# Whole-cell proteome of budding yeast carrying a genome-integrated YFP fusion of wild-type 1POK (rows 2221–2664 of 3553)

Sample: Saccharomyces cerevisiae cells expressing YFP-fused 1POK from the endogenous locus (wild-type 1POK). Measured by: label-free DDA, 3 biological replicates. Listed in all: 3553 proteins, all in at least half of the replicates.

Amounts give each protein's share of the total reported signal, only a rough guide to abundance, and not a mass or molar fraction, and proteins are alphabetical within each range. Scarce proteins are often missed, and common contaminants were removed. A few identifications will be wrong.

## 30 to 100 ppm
- ABZ1 (Aminodeoxychorismate synthase)
- AGP1 (General amino acid permease AGP1)
- AIM10 (Probable proline--tRNA ligase, mitochondrial)
- AIM7 (Protein AIM7)
- ALG12 (Dol-P-Man:Man(7)GlcNAc(2)-PP-Dol alpha-1,6-mannosyltransferase)
- ANR2 (Uncharacterized protein ANR2)
- APA2 (Diadenosine 5',5'''-P1,P4-tetraphosphate phosphorylase 2)
- APL1 (AP-2 complex subunit beta)
- APM3 (AP-3 complex subunit mu)
- APT2 (Adenine phosphoribosyltransferase 2)
- ARA2 (D-arabinose 1-dehydrogenase)
- ARE2 (Sterol O-acyltransferase 2)
- ARL3 (ADP-ribosylation factor-like protein 3)
- ARO10 (Transaminated amino acid decarboxylase)
- ARP6 (Actin-like protein ARP6)
- ATG33 (Autophagy-related protein 33)
- ATP15 (ATP synthase subunit epsilon, mitochondrial)
- ATP20 (ATP synthase subunit g, mitochondrial)
- BDH1 ((R,R)-butanediol dehydrogenase)
- BET2 (Geranylgeranyl transferase type-2 subunit beta)
- BNA4 (Kynurenine 3-monooxygenase)
- BRN1 (Condensin complex subunit 2)
- BSP1 (F-actin capping regulator BSP1)
- BTS1 (Geranylgeranyl pyrophosphate synthase BTS1)
- BUD13 (Pre-mRNA-splicing factor CWC26)
- BUD14 (Bud site selection protein 14)
- BUD32 (EKC/KEOPS complex subunit BUD32)
- BUL1 (Ubiquitin ligase-binding protein BUL1)
- CAF4 (CCR4-associated factor 4)
- CCL1 (Cyclin CCL1)
- CDC25 (Cell division control protein 25)
- CDC55 (Protein phosphatase PP2A regulatory subunit B)
- CDS1 (Phosphatidate cytidylyltransferase)
- CFT1 (Protein CFT1)
- CHS1 (Chitin synthase 1)
- CHS3 (Chitin synthase 3)
- CNM67 (Chaotic nuclear migration protein 67)
- COG5 (Conserved oligomeric Golgi complex subunit 5)
- COQ8 (Atypical kinase COQ8, mitochondrial)
- CPR4 (Peptidyl-prolyl cis-trans isomerase CPR4)
- CPR8 (Peptidyl-prolyl cis-trans isomerase CYP8)
- CSA1 (CDC5 pindle pole body anchor protein 1)
- CST6 (ATF/CREB activator 2)
- CTF4 (DNA polymerase alpha-binding protein)
- CUE4 (CUE domain-containing protein CUE4)
- CWC25 (Pre-mRNA-splicing factor CWC25)
- CYC1 (Cytochrome c isoform 1)
- CYT1 (Cytochrome c1, heme protein, mitochondrial)
- DAM1 (DASH complex subunit DAM1)
- DAS2 (Putative uridine kinase DAS2)
- DCC1 (Sister chromatid cohesion protein DCC1)
- DCW1 (Mannan endo-1,6-alpha-mannosidase DCW1)
- DEG1 (tRNA pseudouridine(38/39) synthase)
- DEP1 (Transcriptional regulatory protein DEP1)
- DIC1 (Mitochondrial dicarboxylate transporter)
- DPH6 (Diphthine--ammonia ligase)
- EAF3 (Chromatin modification-related protein EAF3)
- ECM10 (Heat shock protein SSC3, mitochondrial)
- ECM14 (Inactive metallocarboxypeptidase ECM14)
- ECM25 (Protein ECM25)
- ECM31 (3-methyl-2-oxobutanoate hydroxymethyltransferase)
- ECT1 (Ethanolamine-phosphate cytidylyltransferase)
- ELP6 (Elongator complex protein 6)
- ERG7 (Lanosterol synthase ERG7)
- ERV2 (FAD-linked sulfhydryl oxidase ERV2)
- FAD1 (Flavin adenine dinucleotide synthase)
- FAT1 (Very long-chain fatty acid transport protein)
- FBP26 (Fructose-2,6-bisphosphatase)
- FDC1 (Ferulic acid decarboxylase 1)
- FKH1 (Fork head protein homolog 1)
- FMP16 (Protein FMP16, mitochondrial)
- FMP27 (Protein FMP27, mitochondrial)
- FMS1 (Polyamine oxidase FMS1)
- FUS3 (Mitogen-activated protein kinase FUS3)
- FYV6 (Protein FYV6)
- GAA1 (GPI transamidase component GAA1)
- GDE1 (Glycerophosphocholine phosphodiesterase GDE1)
- GEP4 (Phosphatidylglycerophosphatase GEP4, mitochondrial)
- GFD1 (mRNA transport factor GFD1)
- GID8 (GID complex subunit 8)
- GIR2 (Protein GIR2)
- GIS4 (Protein GIS4)
- GPM3 (Phosphoglycerate mutase 3)
- GRS2 (Glycine--tRNA ligase 2)
- GRX3 (Monothiol glutaredoxin-3)
- GRX8 (Glutaredoxin-8)
- GYP7 (GTPase-activating protein GYP7)
- HBN1 (Putative nitroreductase HBN1)
- HDA2 (HDA1 complex subunit 2)
- HEH2 (Inner nuclear membrane protein HEH2)
- HER1 (HMG2-induced ER-remodeling protein 1)
- HFA1 (Acetyl-CoA carboxylase, mitochondrial)
- HSL7 (Protein arginine N-methyltransferase HSL7)
- HTL1 (High temperature lethal protein 1)
- HUB1 (Ubiquitin-like modifier HUB1)
- HUL5 (E3 ubiquitin-protein ligase HUL5)
- ICP55 (Intermediate cleaving peptidase 55)
- IES1 (Ino eighty subunit 1)
- IES4 (Ino eighty subunit 4)
- IMG1 (Large ribosomal subunit protein bL19m)
- IML1 (Vacuolar membrane-associated protein IML1)
- IOC2 (ISWI one complex protein 2)
- IRA1 (Inhibitory regulator protein IRA1)
- IRA2 (Inhibitory regulator protein IRA2)
- IRC21 (Increased recombination centers protein 21)
- IRC5 (Uncharacterized ATP-dependent helicase IRC5)
- IRR1 (Cohesin subunit SCC3)
- ISU2 (Iron sulfur cluster assembly protein 2, mitochondrial)
- KIN3 (Serine/threonine-protein kinase KIN3)
- KOG1 (Target of rapamycin complex 1 subunit KOG1)
- KRE9 (Cell wall synthesis protein KRE9)
- LAM6 (Membrane-anchored lipid-binding protein LAM6)
- LAS17 (Proline-rich protein LAS17)
- LDB19 (Protein LDB19)
- LDB7 (Chromatin structure-remodeling complex protein RSC14)
- LOA1 (Lysophosphatidic acid:oleoyl-CoA acyltransferase 1)
- LTO1 (Protein LTO1)
- MAD2 (Mitotic spindle checkpoint component MAD2)
- MAF1 (Repressor of RNA polymerase III transcription MAF1)
- MCD1 (Sister chromatid cohesion protein 1)
- MCD4 (GPI ethanolamine phosphate transferase 1)
- MED2 (Mediator of RNA polymerase II transcription subunit 2)
- MEF2 (Ribosome-releasing factor 2, mitochondrial)
- MEH1 (Protein MEH1)
- MET3 (Sulfate adenylyltransferase)
- MHR1 (Large ribosomal subunit protein mL67)
- MIG1 (Regulatory protein MIG1)
- MOB2 (CBK1 kinase activator protein MOB2)
- MPE1 (Protein MPE1)
- MPS2 (Monopolar spindle protein 2)
- MRPL16 (Large ribosomal subunit protein uL16m)
- MRPL33 (Large ribosomal subunit protein uL30m)
- MRPL38 (Large ribosomal subunit protein uL14m)
- MRPL51 (Large ribosomal subunit protein mL43)
- MRPS17 (Small ribosomal subunit protein uS17m)
- MTR3 (Exosome complex component MTR3)
- MTW1 (Kinetochore-associated protein MTW1)
- MUK1 (Protein MUK1)
- NAB2 (Nuclear polyadenylated RNA-binding protein NAB2)
- NBP35 (Cytosolic Fe-S cluster assembly factor NBP35)
- NEO1 (Phospholipid-transporting ATPase NEO1)
- NGL2 (RNA exonuclease NGL2)
- NHP10 (Non-histone protein 10)
- NKP1 (Inner kinetochore subunit NKP1)
- NMA1 (Nicotinamide/nicotinic acid mononucleotide adenylyltransferase 1)
- NOP8 (60S ribosome subunit biogenesis protein NOP8)
- NPC2 (Phosphatidylglycerol/phosphatidylinositol transfer protein)
- NPR1 (Nitrogen permease reactivator protein)
- NRK1 (Nicotinamide riboside kinase)
- NST1 (Stress response protein NST1)
- NUF2 (Kinetochore protein NUF2)
- NUP100 (Nucleoporin NUP100/NSP100)
- NUP120 (Nucleoporin NUP120)
- NUP42 (Nucleoporin NUP42)
- ODC1 (Mitochondrial 2-oxodicarboxylate carrier 1)
- OM14 (Mitochondrial outer membrane protein OM14)
- OPI3 (Phosphatidyl-N-methylethanolamine N-methyltransferase)
- OSH3 (Oxysterol-binding protein homolog 3)
- PAP2 (Poly(A) RNA polymerase protein 2)
- PBN1 (Protein PBN1)
- PCT1 (Choline-phosphate cytidylyltransferase)
- PDC5 (Pyruvate decarboxylase isozyme 2)
- PDR18 (ABC transporter ATP-binding protein/permease PDR18)
- PET191 (Mitochondrial protein PET191)
- PEX11 (Peroxisomal membrane protein PMP27)
- PEX30 (Peroxisomal membrane protein PEX30)
- PHO2 (Regulatory protein PHO2)
- PHO90 (Low-affinity phosphate transporter PHO90)
- PIF1 (ATP-dependent DNA helicase PIF1)
- PIR1 (Cell wall mannoprotein PIR1)
- PMT4 (Dolichyl-phosphate-mannose--protein mannosyltransferase 4)
- POC4 (Proteasome chaperone 4)
- POF1 (Nicotinamide mononucleotide adenylyltransferase)
- POM34 (Nucleoporin POM34)
- PPH3 (Serine/threonine-protein phosphatase 4 catalytic subunit)
- PPM2 (tRNA wybutosine-synthesizing protein 4)
- PPN2 (Zinc-dependent endopolyphosphatase)
- PRE2 (Proteasome subunit beta type-5)
- PRI2 (DNA primase large subunit)
- PRP4 (U4/U6 small nuclear ribonucleoprotein PRP4)
- PSD1 (Phosphatidylserine decarboxylase proenzyme 1, mitochondrial)
- PSK1 (Serine/threonine-protein kinase PSK1)
- PSR2 (Probable phosphatase PSR2)
- PST1 (Cell wall mannoprotein PST1)
- PXL1 (Paxillin-like protein 1)
- PXP1 (2-hydroxyacyl-CoA lyase)
- RAD2 (DNA repair protein RAD2)
- RAD3 (General transcription and DNA repair factor IIH helicase subunit XPD/RAD3)
- RAD33 (DNA repair protein RAD33)
- RAD52 (DNA repair and recombination protein RAD52)
- RAF1 (Trans-acting factor D)
- RAM1 (Protein farnesyltransferase subunit beta)
- REP1 (Partitioning protein REP1)
- RER1 (Protein RER1)
- RFC5 (Replication factor C subunit 5)
- RGC1 (Regulator of the glycerol channel 1)
- RIM11 (Serine/threonine-protein kinase RIM11/MSD1)
- RIO1 (Serine/threonine-protein kinase RIO1)
- RKM4 (Ribosomal lysine N-methyltransferase 4)
- RNA15 (mRNA 3'-end-processing protein RNA15)
- ROX3 (Mediator of RNA polymerase II transcription subunit 19)
- RPA14 (DNA-directed RNA polymerase I subunit RPA14)
- RPB5 (DNA-directed RNA polymerases I, II, and III subunit RPABC1)
- RPB9 (DNA-directed RNA polymerase II subunit RPB9)
- RPC11 (DNA-directed RNA polymerase III subunit RPC10)
- RPC25 (DNA-directed RNA polymerase III subunit RPC8)
- RPL14A (Large ribosomal subunit protein eL14A)
- RPL24B (Large ribosomal subunit protein eL24B)
- RPP1 (Ribonuclease P/MRP protein subunit RPP1)
- RPS10A (Small ribosomal subunit protein eS10A)
- RRP36 (rRNA biogenesis protein RRP36)
- RSC30 (Chromatin structure-remodeling complex protein RSC30)
- RSM10 (Small ribosomal subunit protein uS10m)
- RSM18 (Small ribosomal subunit protein bS18m)
- RSM26 (Small ribosomal subunit protein mS42)
- RSM27 (Small ribosomal subunit protein mS33)
- RTC5 (Restriction of telomere capping protein 5)
- RTG2 (Retrograde regulation protein 2)
- RTT107 (Regulator of Ty1 transposition protein 107)
- SAN1 (Protein SAN1)
- SAP30 (Transcriptional regulatory protein SAP30)
- SBH1 (Protein transport protein SBH1)
- SCC4 (MAU2 chromatid cohesion factor homolog)
- SCH9 (Serine/threonine-protein kinase SCH9)
- SDC1 (COMPASS component SDC1)
- SDH7 (Succinate dehydrogenase assembly factor 3, mitochondrial)
- SEA4 (SEH-associated protein 4)
- SEC22 (Protein transport protein SEC22)
- SFH1 (Chromatin structure-remodeling complex subunit SFH1)
- SGV1 (Serine/threonine-protein kinase BUR1)
- SIT4 (Serine/threonine-protein phosphatase PP1-1)
- SIW14 (Inositol diphosphatase SIW14)
- SKY1 (Serine/threonine-protein kinase SKY1)
- SLU7 (Pre-mRNA-splicing factor SLU7)
- SMD2 (Small nuclear ribonucleoprotein Sm D2)
- SMM1 (tRNA-dihydrouridine(20) synthase [NAD(P)+])
- SNF6 (Transcription regulatory protein SNF6)
- SOK1 (Protein SOK1)
- SOL4 (6-phosphogluconolactonase 4)
- SPC19 (DASH complex subunit SPC19)
- SPC25 (Kinetochore protein SPC25)
- SPC34 (DASH complex subunit SPC34)
- SPL2 (Putative cyclin-dependent kinase inhibitor SPL2)
- SPT4 (Transcription elongation factor SPT4)
- SSH1 (Sec sixty-one protein homolog)
- STE5 (Protein STE5)
- SUA7 (Transcription initiation factor IIB)
- SUC2 (Invertase 2)
- SUR7 (Protein SUR7)
- SUS1 (SAGA complex subunit SUS1)
- SWC4 (SWR1-complex protein 4)
- SWI1 (SWI/SNF chromatin-remodeling complex subunit SWI1)
- SYF2 (Pre-mRNA-splicing factor SYF2)
- SYN8 (Syntaxin-8)
- TAF3 (Transcription initiation factor TFIID subunit 3)
- TAF7 (Transcription initiation factor TFIID subunit 7)
- TFB2 (General transcription and DNA repair factor IIH subunit TFB2)
- TFB6 (General transcription and DNA repair factor IIH subunit TFB6)
- TFC4 (Transcription factor tau 131 kDa subunit)
- TGL4 (Triacylglycerol lipase 4)
- TIM17 (Mitochondrial import inner membrane translocase subunit TIM17)
- TIM9 (Mitochondrial import inner membrane translocase subunit TIM9)
- TLG1 (t-SNARE affecting a late Golgi compartment protein 1)
- TOM5 (Mitochondrial import receptor subunit TOM5)
- TPK2 (cAMP-dependent protein kinase type 2)
- TRE1 (Uncharacterized protein TRE1)
- TRM2 (tRNA (uracil(54)-C(5))-methyltransferase)
- TRM7 (tRNA (cytidine(32)/guanosine(34)-2'-O)-methyltransferase)
- TRP1 (N-(5'-phosphoribosyl)anthranilate isomerase)
- TRS120 (Trafficking protein particle complex II-specific subunit 120)
- TRS23 (Trafficking protein particle complex subunit 23)
- TRS33 (Trafficking protein particle complex subunit 33)
- TRZ1 (Ribonuclease Z)
- TSR2 (Pre-rRNA-processing protein TSR2)
- TY2B-LR1 (Transposon Ty2-LR1 Gag-Pol polyprotein)
- UBX2 (UBX domain-containing protein 2)
- UFE1 (Syntaxin UFE1)
- UGA2 (Succinate-semialdehyde dehydrogenase [NADP(+)])
- UME1 (Transcriptional regulatory protein UME1)
- USE1 (Protein transport protein USE1)
- UTH1 (Probable secreted beta-glucosidase UTH1)
- VAM3 (Syntaxin VAM3)
- VAM7 (Vacuolar morphogenesis protein 7)
- VBA4 (Vacuolar basic amino acid transporter 4)
- VMA9 (V-type proton ATPase subunit e)
- VMR1 (ABC transporter ATP-binding protein/permease VMR1)
- VMS1 (tRNA endonuclease VMS1)
- VPH2 (Vacuolar ATPase assembly integral membrane protein VPH2)
- VPS45 (Vacuolar protein sorting-associated protein 45)
- VPS51 (Vacuolar protein sorting-associated protein 51)
- VTC5 (Vacuole transporter chaperone complex subunit 5)
- VTS1 (RNA-binding protein VTS1)
- WHI4 (Protein WHI4)
- XKS1 (Xylulose kinase)
- YAP3 (AP-1-like transcription factor YAP3)
- YBP1 (YAP1-binding protein 1)
- YBR053C (Uncharacterized protein YBR053C)
- YBR137W (UPF0303 protein YBR137W)
- YBR197C (Uncharacterized protein YBR197C)
- YCG1 (Condensin complex subunit 3)
- YCR043C (Uncharacterized protein YCR043C)
- YDL144C (Uncharacterized protein YDL144C)
- YDR239C (Uncharacterized protein YDR239C)
- YDR248C (Probable gluconokinase)
- YDR391C (Uncharacterized protein YDR391C)
- YER152C (Uncharacterized protein YER152C)
- YET1 (Endoplasmic reticulum transmembrane protein 1)
- YET3 (Endoplasmic reticulum transmembrane protein 3)
- YFH1 (Frataxin homolog, mitochondrial)
- YGL140C (Uncharacterized membrane protein YGL140C)
- YGR250C (Uncharacterized RNA-binding protein YGR250C)
- YGR266W (Uncharacterized protein YGR266W)
- YHR045W (Putative uncharacterized protein YHR045W)
- YHR097C (Uncharacterized protein YHR097C)
- YKL063C (Uncharacterized protein YKL063C)
- YLR126C (Putative glutamine amidotransferase YLR126C)
- YML096W (Asparagine synthetase domain-containing protein YML096W)
- YOP1 (Protein YOP1)
- YOR020W-A (Uncharacterized protein YOR020W-A)
- YOR111W (dTTP/UTP pyrophosphatase)
- YOR238W (Uncharacterized protein YOR238W)
- YOR296W (Uncharacterized protein YOR296W)
- YPI1 (Type 1 phosphatases regulator YPI1)
- YPK3 (Serine/threonine-protein kinase YPK3)
- YPR010C-A (UPF0495 protein YPR010C-A)
- YPR063C (Uncharacterized protein YPR063C)
- YPR172W (Pyridoxamine 5'-phosphate oxidase homolog)
- YPT10 (GTP-binding protein YPT10)
- YPT31 (GTP-binding protein YPT31/YPT8)
- YUH1 (Ubiquitin carboxyl-terminal hydrolase YUH1)
- ZDS1 (Protein ZDS1)
- ZTA1 (Probable quinone oxidoreductase)

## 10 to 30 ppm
- ADA2 (SAGA complex subunit ADA2)
- ALG1 (Chitobiosyldiphosphodolichol beta-mannosyltransferase)
- ATG11 (Autophagy-related protein 11)
- ATG19 (Autophagy-related protein 19)
- ATG26 (Sterol 3-beta-glucosyltransferase)
- BEM1 (Bud emergence protein 1)
- BPT1 (Bile pigment transporter 1)
- BUD2 (Inhibitory regulator protein BUD2/CLA2)
- BUD22 (Bud site selection protein 22)
- BUR2 (Protein BUR2)
- CAF40 (Protein CAF40)
- CAK1 (Serine/threonine-protein kinase CAK1)
- CBP4 (Assembly factor CBP4)
- CDC14 (Tyrosine-protein phosphatase CDC14)
- CLP1 (mRNA cleavage and polyadenylation factor CLP1)
- COA1 (Cytochrome c oxidase assembly factor 1)
- COG2 (Conserved oligomeric Golgi complex subunit 2)
- COQ3 (Ubiquinone biosynthesis O-methyltransferase, mitochondrial)
- CPR2 (Peptidyl-prolyl cis-trans isomerase B)
- CSE2 (Mediator of RNA polymerase II transcription subunit 9)
- CSN12 (Cop9 signalosome complex subunit 12)
- CUS1 (Cold sensitive U2 snRNA suppressor 1)
- CWC21 (Pre-mRNA-splicing factor CWC21)
- DET1 (Broad-range acid phosphatase DET1)
- DFM1 (DER1-like family member protein 1)
- EMP70 (Transmembrane 9 superfamily member 1)
- FCF1 (rRNA-processing protein FCF1)
- FMP32 (Protein FMP32, mitochondrial)
- FOL3 (Dihydrofolate synthetase)
- HDA3 (HDA1 complex subunit 3)
- HMG2 (3-hydroxy-3-methylglutaryl-coenzyme A reductase 2)
- HOS4 (Protein HOS4)
- HPC2 (Histone promoter control protein 2)
- HST2 (NAD-dependent protein deacetylase HST2)
- IES2 (Ino eighty subunit 2)
- IES6 (Chromatin-remodeling complex subunit IES6)
- IRC22 (Increased recombination centers protein 22)
- KIN2 (Serine/threonine-protein kinase KIN2)
- LAM5 (Membrane-anchored lipid-binding protein LAM5)
- LUC7 (Protein LUC7)
- MAG1 (DNA-3-methyladenine glycosylase)
- MED6 (Mediator of RNA polymerase II transcription subunit 6)
- MKC7 (Aspartic proteinase MKC7)
- MOD5 (tRNA dimethylallyltransferase)
- MRP20 (Large ribosomal subunit protein uL23m)
- MRPL10 (Large ribosomal subunit protein uL15m)
- MRPL6 (Large ribosomal subunit protein uL6m)
- MZM1 (Mitochondrial zinc maintenance protein 1, mitochondrial)
- NAF1 (H/ACA ribonucleoprotein complex non-core subunit NAF1)
- NAT3 (N-terminal acetyltransferase B complex catalytic subunit NAT3)
- NCR1 (NPC intracellular sterol transporter 1-related protein 1)
- NGR1 (Negative growth regulatory protein NGR1)
- NSE3 (Non-structural maintenance of chromosome element 3)
- NTC20 (Pre-mRNA-splicing factor NTC20)
- ORC1 (Origin recognition complex subunit 1)
- PAI3 (Protease A inhibitor 3)
- PCF11 (Protein PCF11)
- PDP3 (NuA3 HAT complex component PDP3)
- PEX13 (Peroxisomal membrane protein PEX13)
- PEX6 (Peroxisomal ATPase PEX6)
- PIH1 (Protein interacting with Hsp90 1)
- PRP19 (Pre-mRNA-processing factor 19)
- RBS1 (RNA-binding suppressor of PAS kinase protein 1)
- RCF1 (Respiratory supercomplex factor 1, mitochondrial)
- RER2 (Dehydrodolichyl diphosphate synthase complex subunit RER2)
- RIF1 (Telomere length regulator protein RIF1)
- RKM3 (Ribosomal lysine N-methyltransferase 3)
- RNH202 (Ribonuclease H2 subunit B)
- RNH70 (RNA exonuclease 1)
- RQT4 (RQC trigger complex subunit RQT4)
- RRD2 (Serine/threonine-protein phosphatase 2A activator 2)
- RTG3 (Retrograde regulation protein 3)
- RTR1 (RNA polymerase II subunit B1 CTD phosphatase RTR1)
- SAG1 (Alpha-agglutinin)
- SEC39 (Protein transport protein SEC39)
- SET2 (Histone-lysine N-methyltransferase, H3 lysine-36 specific)
- SET3 (SET domain-containing protein 3)
- SIP1 (SNF1 protein kinase subunit beta-1)
- SLM4 (Protein SLM4)
- SNN1 (Biogenesis of lysosome-related organelles complex 1 subunit SNN1)
- SNU71 (U1 small nuclear ribonucleoprotein component SNU71)
- SOK2 (Protein SOK2)
- SPO12 (Sporulation-specific protein 12)
- SPT2 (Protein SPT2)
- STE12 (Protein STE12)
- STE50 (Protein STE50)
- SWC5 (SWR1-complex protein 5)
- SWD2 (COMPASS component SWD2)
- TAF8 (Transcription initiation factor TFIID subunit 8)
- TCD1 (tRNA threonylcarbamoyladenosine dehydratase 1)
- TGL3 (Triacylglycerol lipase 3)
- TPK1 (cAMP-dependent protein kinase type 1)
- TRS85 (Trafficking protein particle complex III-specific subunit 85)
- TRX3 (Thioredoxin-3, mitochondrial)
- TSA2 (Peroxiredoxin TSA2)
- USA1 (U1 SNP1-associating protein 1)
- UTP21 (U3 small nucleolar RNA-associated protein 21)
- VID22 (Vacuolar import and degradation protein 22)
- VPS15 (Serine/threonine-protein kinase VPS15)
- VPS25 (Vacuolar protein-sorting-associated protein 25)
- VPS36 (Vacuolar protein-sorting-associated protein 36)
- VPS54 (Vacuolar protein sorting-associated protein 54)
- VSB1 (Vacuolar basic amino acid transporter VSB1)
- YAE1 (Protein YAE1)
- YCL012C (UPF0357 protein YCL012C)
- YER079W (Uncharacterized protein YER079W)
- YKL023W (Uncharacterized protein YKL023W)
- YKL100C (Probable intramembrane protease YKL100C)
- YLR407W (Uncharacterized protein YLR407W)
- YLR419W (Putative ATP-dependent RNA helicase YLR419W)
- YML082W (Putative cystathionine gamma-synthase YML082W)
- YPR089W (Dilute domain-containing protein YPR089W)